## IPT/TIG domain-containing protein (BT_3787) in Bacteroides thetaiotaomicron [Q8A179]

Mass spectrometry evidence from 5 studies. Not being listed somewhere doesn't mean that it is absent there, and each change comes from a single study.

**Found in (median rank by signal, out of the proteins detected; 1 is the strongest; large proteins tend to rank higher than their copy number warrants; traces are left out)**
  cultured cells | no. 910 of 1800 (2 studies, 530 to 1300)

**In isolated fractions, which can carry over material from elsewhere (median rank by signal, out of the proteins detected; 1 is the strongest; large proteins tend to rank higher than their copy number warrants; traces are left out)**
  cultured cells, outer membrane vesicles | no. 160 of 760 (1 study)
  cultured cells, membranes | no. 930 of 3200 (1 study)

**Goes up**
  yeast protein vs glucose as sole carbon source [Bacteroides thetaiotaomicron VPI-5482 cultures in minimal medium]: 41× (n=3)
  rokA (glucokinase) deletion vs wild type [whole cells of Bacteroides thetaiotaomicron VPI-5482]: 3.1× (n=5)
  rokA deletion in ppGpp0 background vs ppGpp0 alone [whole cells of Bacteroides thetaiotaomicron VPI-5482]: 3.4× (n=6)

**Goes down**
  egg-white protein vs yeast protein as sole carbon source [Bacteroides thetaiotaomicron VPI-5482 cultures in minimal medium]: 43× (n=4)
  glucose-6-phosphate dehydrogenase (BT1221) deletion vs wild type [outer membrane vesicles from cultures of Bacteroides thetaiotaomicron VPI-5482]: 27× (n=5)
  BT1221 (G6PDH) deletion vs wild type [whole cells of Bacteroides thetaiotaomicron VPI-5482]: 3.1× (n=6)